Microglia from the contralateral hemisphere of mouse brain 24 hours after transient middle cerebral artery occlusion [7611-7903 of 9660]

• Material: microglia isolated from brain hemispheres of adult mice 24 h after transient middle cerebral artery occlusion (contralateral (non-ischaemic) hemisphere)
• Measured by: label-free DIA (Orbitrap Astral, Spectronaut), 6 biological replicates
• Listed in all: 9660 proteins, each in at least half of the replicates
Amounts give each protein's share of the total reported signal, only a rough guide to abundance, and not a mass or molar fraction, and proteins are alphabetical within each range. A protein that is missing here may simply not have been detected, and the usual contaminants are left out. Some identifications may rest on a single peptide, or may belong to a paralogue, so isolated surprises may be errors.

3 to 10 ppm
gene	protein_name
Aasdhppt	L-aminoadipate-semialdehyde dehydrogenase-phosphopantetheinyl transferase
Abcb1b	ATP-dependent translocase ABCB1
Abcc5	ATP-binding cassette sub-family C member 5
Abcc9	ATP-binding cassette sub-family C member 9
Abhd5	1-acylglycerol-3-phosphate O-acyltransferase ABHD5
Accsl	Probable inactive 1-aminocyclopropane-1-carboxylate synthase-like protein 2
Actmap	Actin maturation protease
Acy3	N-acyl-aromatic-L-amino acid amidohydrolase (carboxylate-forming)
Adarb1	Double-stranded RNA-specific editase 1
Adcy9	Adenylate cyclase type 9
Adcyap1r1	Pituitary adenylate cyclase-activating polypeptide type I receptor
Afap1l1	Actin filament-associated protein 1-like 1
Aff4	AF4/FMR2 family member 4
Aggf1	Angiogenic factor with G patch and FHA domains 1
Ahsa2	Activator of 90 kDa heat shock protein ATPase homolog 2
Aida	Axin interactor, dorsalization-associated protein
Amer2	APC membrane recruitment protein 2
Ammecr1l	AMMECR1-like protein
Ank1	Ankyrin-1
Ap4b1	AP-4 complex subunit beta-1
Apba2	Amyloid-beta A4 precursor protein-binding family A member 2
Apoa1	Apolipoprotein A-I
Apobec3	DNA dC->dU-editing enzyme APOBEC-3
Apoh	Beta-2-glycoprotein 1
Arid5a	AT-rich interactive domain-containing protein 5A
Arl13b	ADP-ribosylation factor-like protein 13B
Arl4c	ADP-ribosylation factor-like protein 4C
Avp	Vasopressin-neurophysin 2-copeptin
B9d1	B9 domain-containing protein 1
B9d2	B9 domain-containing protein 2
Bach2	Transcription regulator protein BACH2
Bbs7	BBSome complex member BBS7
Bgn	Biglycan
Bin3	Bridging integrator 3
Bltp2	Bridge-like lipid transfer protein family member 2
Brpf3	Bromodomain and PHD finger-containing protein 3
Camk4	Calcium/calmodulin-dependent protein kinase type IV
Capsl	Calcyphosin-like protein
Ccdc126	Coiled-coil domain-containing protein 126
Ccp110	Centriolar coiled-coil protein of 110 kDa
Cd300ld3	CMRF35-like molecule 3
Cdc42se2	CDC42 small effector protein 2
Cdh6	Cadherin-6
Cebpz	CCAAT/enhancer-binding protein zeta
Cep20	Centrosomal protein 20
Ces1c	Carboxylesterase 1C
Cfp	Properdin
Chchd1	Small ribosomal subunit protein mS37
Chchd7	Coiled-coil-helix-coiled-coil-helix domain-containing protein 7
Chd5	Chromodomain-helicase-DNA-binding protein 5
Chp2	Calcineurin B homologous protein 2
Cimap1b	Ciliary microtubule associated protein 1B
Cir1	Corepressor interacting with RBPJ 1
Cnksr2	Connector enhancer of kinase suppressor of ras 2
Cnnm2	Metal transporter CNNM2
Colec12	Collectin-12
Cpeb2	Cytoplasmic polyadenylation element-binding protein 2
Cpne4	Copine-4
Cpne9	Copine-9
Cradd	Death domain-containing protein CRADD
Crcp	DNA-directed RNA polymerase III subunit RPC9
Crtc1	CREB-regulated transcription coactivator 1
Custos	Protein CUSTOS
Cyp2u1	Cytochrome P450 2U1
Cyp4f3	Cytochrome P450 4F3
Cyp51a1	Lanosterol 14-alpha demethylase
Dcaf1	DDB1- and CUL4-associated factor 1
Dcaf5	DDB1- and CUL4-associated factor 5
Ddx24	ATP-dependent RNA helicase DDX24
Ddx51	ATP-dependent RNA helicase DDX51
Deaf1	Deformed epidermal autoregulatory factor 1 homolog
Dennd5a	DENN domain-containing protein 5A
Dnase1l1	Deoxyribonuclease-1-like 1
Dsg2	Desmoglein-2
Dusp1	Dual specificity protein phosphatase 1
Dut	Deoxyuridine 5'-triphosphate nucleotidohydrolase
Ear1	Eosinophil cationic protein 1
Ebag9	Receptor-binding cancer antigen expressed on SiSo cells
Eif2b4	Translation initiation factor eIF2B subunit delta
Eif4e2	Eukaryotic translation initiation factor 4E type 2
Elf4	ETS-related transcription factor Elf-4
Elp4	Elongator complex protein 4
Erbb2	Receptor tyrosine-protein kinase erbB-2
Fbxo10	F-box only protein 10
Fbxo44	F-box only protein 44
Fbxw11	F-box/WD repeat-containing protein 11
Fgf12	Fibroblast growth factor 12
Fggy	FGGY carbohydrate kinase domain-containing protein
Fkbp10	Peptidyl-prolyl cis-trans isomerase FKBP10
Foxo3	Forkhead box protein O3
Fsaf1	40S small subunit processome assembly factor 1
Gabrg2	Gamma-aminobutyric acid receptor subunit gamma-2
Gemin6	Gem-associated protein 6
Get4	Golgi to ER traffic protein 4 homolog
Gigyf1	GRB10-interacting GYF protein 1
Gimap5	GTPase IMAP family member 5
Gimap9	GTPase IMAP family member 9
Gnaz	Guanine nucleotide-binding protein G(z) subunit alpha
Gnl2	Nucleolar GTP-binding protein 2
Gorab	RAB6-interacting golgin
Gramd1a	Protein Aster-A
Gse1	Genetic suppressor element 1
Gtdc1	tRNA-queuosine alpha-mannosyltransferase
Hat1	Histone acetyltransferase type B catalytic subunit
Hbp1	HMG box-containing protein 1
Hpx	Hemopexin
Hs6st1	Heparan-sulfate 6-O-sulfotransferase 1
Ift122	Intraflagellar transport protein 122 homolog
Ift46	Intraflagellar transport protein 46 homolog
Ift52	Intraflagellar transport protein 52 homolog
Il18	Interleukin-18
Ing1	Inhibitor of growth protein 1
Ipo8	Importin-8
Itga2b	Integrin alpha-IIb
Itga8	Integrin alpha-8
Kmt5c	Histone-lysine N-methyltransferase KMT5C
Kpna2	Importin subunit alpha-1
Ldlrad4	Low-density lipoprotein receptor class A domain-containing protein 4
Leprotl1	Leptin receptor overlapping transcript-like 1
Lin37	Protein lin-37 homolog
Llph	Protein LLP homolog
Lonp2	Lon protease homolog 2, peroxisomal
Lrp5	Low-density lipoprotein receptor-related protein 5
Lrrc58	Leucine-rich repeat-containing protein 58
Manea	Glycoprotein endo-alpha-1,2-mannosidase
Map7	Ensconsin
Mapk4	Mitogen-activated protein kinase 4
Mapk8	Mitogen-activated protein kinase 8
Masp1	Mannan-binding lectin serine protease 1
Mbtd1	MBT domain-containing protein 1
Med12l	Mediator of RNA polymerase II transcription subunit 12-like protein
Med19	Mediator of RNA polymerase II transcription subunit 19
Mettl21A	Protein N-lysine methyltransferase METTL21A
Mfsd6	Major facilitator superfamily domain-containing protein 6
Mfsd8	Major facilitator superfamily domain-containing protein 8
Mgat4b	Alpha-1,3-mannosyl-glycoprotein 4-beta-N-acetylglucosaminyltransferase B
Mgat5	Alpha-1,6-mannosylglycoprotein 6-beta-N-acetylglucosaminyltransferase A
Mical3	[F-actin]-monooxygenase MICAL3
Mrpl20	Large ribosomal subunit protein bL20m
Mrps24	Small ribosomal subunit protein uS3m
Msl3	MSL complex subunit 3
Mtmr4	Phosphatidylinositol-3,5-bisphosphate 3-phosphatase MTMR4
Mup20	Major urinary protein 20
Mynn	Myoneurin
Mzt2	Mitotic-spindle organizing protein 2
Naalad2	N-acetylated-alpha-linked acidic dipeptidase 2
Nat9	Alpha/beta-tubulin-N-acetyltransferase 9
Ncaph	Condensin complex subunit 2
Ndufaf6	NADH dehydrogenase (ubiquinone) complex I, assembly factor 6
Negr1	Neuronal growth regulator 1
Neurl4	Neuralized-like protein 4
Ngdn	Neuroguidin
Nme5	Nucleoside diphosphate kinase homolog 5
Nmt2	Glycylpeptide N-tetradecanoyltransferase 2
Nol4l	Nucleolar protein 4-like
Nos1ap	Carboxyl-terminal PDZ ligand of neuronal nitric oxide synthase protein
Nr2f2/Nr2f1	COUP transcription factor 2
Nrbp2	Nuclear receptor-binding protein 2
Ntan1	Protein N-terminal asparagine amidohydrolase
Nudt18	8-oxo-dGDP phosphatase NUDT18
Nudt4	Diphosphoinositol polyphosphate phosphohydrolase 2
Oaf	Out at first protein homolog
Oas1a	2'-5'-oligoadenylate synthase 1A
Ocrl	Inositol polyphosphate 5-phosphatase OCRL
Optn	Optineurin
Orc4	Origin recognition complex subunit 4
P0C913	Overexpressed in colon carcinoma 1 protein homolog
P2ry14	P2Y purinoceptor 14
Parp10	Protein mono-ADP-ribosyltransferase PARP10
Pde4a	3',5'-cyclic-AMP phosphodiesterase 4A
Pde4d	3',5'-cyclic-AMP phosphodiesterase 4D
Pde8a	High affinity cAMP-specific and IBMX-insensitive 3',5'-cyclic phosphodiesterase 8A
Pdzd8	PDZ domain-containing protein 8
Pf4	Platelet factor 4
Phf20l1	PHD finger protein 20-like protein 1
Phip	PH-interacting protein
Phka1	Phosphorylase b kinase regulatory subunit alpha, skeletal muscle isoform
Phyhipl	Phytanoyl-CoA hydroxylase-interacting protein-like
Piezo2	Piezo-type mechanosensitive ion channel component 2
Pik3r2	Phosphatidylinositol 3-kinase regulatory subunit beta
Pla2g6	85/88 kDa calcium-independent phospholipase A2
Plekhg5	Pleckstrin homology domain-containing family G member 5
Plxnc1	Plexin-C1
Pmm1	Phosphomannomutase 1
Pola1	DNA polymerase alpha catalytic subunit
Polr1b	DNA-directed RNA polymerase I subunit RPA2
Polr1f	DNA-directed RNA polymerase I subunit RPA43
Polr1g	DNA-directed RNA polymerase I subunit RPA34
Polr2m	DNA-directed RNA polymerase II subunit GRINL1A
Polr3d	DNA-directed RNA polymerase III subunit RPC4
Polr3f	DNA-directed RNA polymerase III subunit RPC6
Polr3h	DNA-directed RNA polymerase III subunit RPC8
Pomgnt2	Protein O-linked-mannose beta-1,4-N-acetylglucosaminyltransferase 2
Pramel7	Preferentially expressed antigen in melanoma-like protein 7
Prkx	cAMP-dependent protein kinase catalytic subunit PRKX
Proser2	Proline and serine-rich protein 2
Prrc2b	Protein PRRC2B
Ptk6	Protein-tyrosine kinase 6
Ptprm	Receptor-type tyrosine-protein phosphatase mu
Q5XFZ0	UPF0711 protein C18orf21 homolog
Qpctl	Glutaminyl-peptide cyclotransferase-like protein
Rab5if	GEL complex subunit OPTI
Radx	RPA-related protein RADX
Rap1gap2	Rap1 GTPase-activating protein 2
Rasgrp2	RAS guanyl-releasing protein 2
Rbm19	Probable RNA-binding protein 19
Rbm4b	RNA-binding protein 4B
Rd3	Protein RD3
Recql	ATP-dependent DNA helicase Q1
Rfc1	Replication factor C subunit 1
Rflnb	Refilin-B
Rgcc	Regulator of cell cycle RGCC
Rnf121	E3 ubiquitin ligase Rnf121
Rnf34	E3 ubiquitin-protein ligase RNF34
Ropn1l	Ropporin-1-like protein
Rsl24d1	Probable ribosome biogenesis protein RLP24
Samd4b	Protein Smaug homolog 2
Samd9l	Sterile alpha motif domain-containing protein 9-like
Scap	Sterol regulatory element-binding protein cleavage-activating protein
Scn1b	Sodium channel regulatory subunit beta-1
Sdad1	Protein SDA1 homolog
Selenow	Selenoprotein W
Sgk1	Serine/threonine-protein kinase Sgk1
Sh3bp4	SH3 domain-binding protein 4
Sh3d19	SH3 domain-containing protein 19
Shkbp1	SH3KBP1-binding protein 1
Shoc2	Leucine-rich repeat protein SHOC-2
Shpk	Sedoheptulokinase
Shroom4	Protein Shroom4
Slc15a2	Solute carrier family 15 member 2
Slc1a5	Neutral amino acid transporter B(0)
Slc22a5	Organic cation/carnitine transporter 2
Slc25a21	Mitochondrial 2-oxodicarboxylate carrier
Slc26a11	Sodium-independent sulfate anion transporter
Slc26a2	Sulfate transporter
Slc28a2	Sodium/nucleoside cotransporter 2
Slc35e1	Solute carrier family 35 member E1
Slc39a12	Zinc transporter ZIP12
Slc41a3	Solute carrier family 41 member 3
Smpd3	Sphingomyelin phosphodiesterase 3
Snrnp35	U11/U12 small nuclear ribonucleoprotein 35 kDa protein
Sox2	Transcription factor SOX-2
Spa17	Sperm surface protein Sp17
Srr	Serine racemase
Stum	Protein stum homolog
Stxbp5l	Syntaxin-binding protein 5-like
Sugct	Succinyl-CoA:glutarate CoA-transferase
Svbp	Small vasohibin-binding protein
Tanc1	Protein TANC1
Tbc1d14	TBC1 domain family member 14
Tceal1	Transcription elongation factor A protein-like 1
Tchp	Trichoplein keratin filament-binding protein
Tctn2	Tectonic-2
Tctn3	Tectonic-3
Tgfb2	Transforming growth factor beta-2 proprotein
Thbd	Thrombomodulin
Tjap1	Tight junction-associated protein 1
Tmem143	Transmembrane protein 143
Tmem219	Insulin-like growth factor-binding protein 3 receptor
Tmem67	Meckelin
Tnfrsf11a	Tumor necrosis factor receptor superfamily member 11A
Tnrc6c	Trinucleotide repeat-containing gene 6C protein
Traf2	TNF receptor-associated factor 2
Traf6	TNF receptor-associated factor 6
Trip6	Thyroid receptor-interacting protein 6
Trmt10a	tRNA methyltransferase 10 homolog A
Trpv4	Transient receptor potential cation channel subfamily V member 4
Tusc1	Tumor suppressor candidate gene 1 protein homolog
Txnip	Thioredoxin-interacting protein
Ulk2	Serine/threonine-protein kinase ULK2
Ulk3	Serine/threonine-protein kinase ULK3
Usp34	Ubiquitin carboxyl-terminal hydrolase 34
Usp38	Ubiquitin carboxyl-terminal hydrolase 38
Uvssa	UV-stimulated scaffold protein A
Vgll4	Transcription cofactor vestigial-like protein 4
Vwa1	von Willebrand factor A domain-containing protein 1
Wdr47	WD repeat-containing protein 47
Wrap53	Telomerase Cajal body protein 1
Wrap73	WD repeat-containing protein WRAP73
Zbtb7b	Zinc finger and BTB domain-containing protein 7B
Zbtb9	Zinc finger and BTB domain-containing protein 9
Zdhhc5	Palmitoyltransferase ZDHHC5
Zfp62	Zinc finger protein 62
Zfpm1	Zinc finger protein ZFPM1
Znf106	Zinc finger protein 106
Znf146	Zinc finger protein OZF
Znf239	Zinc finger protein 239
Znf280c	Zinc finger protein 280C
Znf330	Zinc finger protein 330
Znf511	Zinc finger protein 511
Znf609	Zinc finger protein 609
Znf654	Zinc finger protein 654
Znf710	Zinc finger protein 710